Bacillus subtilis htpG, Chaperone protein HtpG [P46208]

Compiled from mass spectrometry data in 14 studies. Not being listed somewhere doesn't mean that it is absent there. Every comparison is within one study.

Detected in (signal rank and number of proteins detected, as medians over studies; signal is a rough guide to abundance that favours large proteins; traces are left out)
- pellicle biofilm; rank 290 of 2500 (1 study)
- cultured cells; rank 390 of 1600 (9 studies, middle half 350 to 420)
- spores; rank 520 of 1500 (2 studies, 280 to 760)
- spores and germinating cells; rank 590 of 1500 (1 study)

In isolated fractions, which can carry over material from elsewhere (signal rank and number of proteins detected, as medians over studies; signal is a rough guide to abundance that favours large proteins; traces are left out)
- cultured cells, cytosol; rank 240 of 800 (1 study)

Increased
- Bacillus subtilis PY79 wild-type cells; 3% ethanol (60 min) vs untreated: 2.2x (n=3)
- Bacillus subtilis PY79 cells with clean deletion of rsbRA-rsbS and all other stressosome components; 3% ethanol (60 min) vs untreated, in stressosome deletion strain: 2.1x (n=3)
- Bacillus subtilis cultures grown in LB medium at 37 °C; 15 min at 54 °C vs before heat shock, wild type: 9.7x (n=3)
- Bacillus subtilis cultures grown in LB medium at 37 °C; 30 min at 54 °C vs before heat shock, wild type: 14x (n=3)
- Bacillus subtilis cultures grown in LB medium at 37 °C; 60 min at 54 °C vs before heat shock, wild type: 12x (n=3)
- Bacillus subtilis cultures grown in LB medium at 37 °C; 15 min at 54 °C vs before heat shock, ymcA deletion: 9.2x (n=3); this study has 2 more such comparisons
- Bacillus subtilis 168 cells grown in LB; transition phase vs late exponential phase, wild type: 1.6x (n=4)
- Bacillus subtilis 168 cells grown in LB; transition phase vs late exponential phase, (p)ppGpp0 ymcA double mutant: 1.7x (n=4)
- Bacillus subtilis 168 cells grown in LB; ymcA deletion vs wild type, late exponential phase: 1.5x (n=4)
- pellicle biofilm of Bacillus subtilis NCIB 3610; 20 h vs 8 h of biofilm growth: 3x (n=3)
- pellicle biofilm of Bacillus subtilis NCIB 3610; 32 h vs 8 h of biofilm growth: 2.5x (n=3)